# Acylcarnitines in liver of saline-injected rats fed a high-fat/high-sucrose diet

Male obese-prone CD Sprague Dawley rats were fed a high-fat, high-sucrose diet and injected with saline as an untreated control. Acylcarnitines, the carnitine esters that carry fatty acyl groups into mitochondria, were measured in liver by direct-infusion tandem MS with isotope-labelled standards.

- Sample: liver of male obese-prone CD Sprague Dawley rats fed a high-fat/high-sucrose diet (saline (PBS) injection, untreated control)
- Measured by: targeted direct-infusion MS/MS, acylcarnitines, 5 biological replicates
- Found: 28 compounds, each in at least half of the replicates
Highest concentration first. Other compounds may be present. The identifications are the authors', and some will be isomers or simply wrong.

1. CAR 2:0
2. CAR 4:0
3. CAR 18:1
4. CAR 16:0
5. CAR 18:0
6. CAR 5:1
7. CAR 4:0;OH
8. CAR 18:2
9. CAR 14:0
10. CAR 16:1
11. CAR 6:0
12. CAR 10:0
13. CAR 8:1
14. CAR 12:0
15. CAR 8:0
16. CAR 20:1
17. CAR 14:1
18. CAR 10:1
19. CAR 20:4
20. CAR 20:2
21. CAR 12:1
22. CAR DC7:0
23. CAR 20:3
24. CAR 16:2
25. CAR 10:3
26. CAR 18:3
27. CAR 20:0
28. CAR 14:2

Acetylcarnitine makes up most of the measured pool, with C4 carnitine second and long-chain species such as C18:1 and C16:0 next. Direct infusion does not separate isomers, so C4 may include isobutyrylcarnitine from valine breakdown as well as butyrylcarnitine.